# LOC100737768 (hemoglobin subunit alpha-like), Sus scrofa [XP_020942626.1]

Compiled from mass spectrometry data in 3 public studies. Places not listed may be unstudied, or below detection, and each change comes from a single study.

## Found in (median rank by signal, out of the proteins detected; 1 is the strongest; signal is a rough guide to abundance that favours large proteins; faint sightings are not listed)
lung lower lobe | rank 1 of 3200 (1 study)
lung upper lobe | rank 1 of 2900 (1 study)
lung | rank 2 of 2400 (1 study)
airway leukocytes | rank 6 of 2400 (1 study)
heart left ventricle | rank 15 of 1300 (1 study)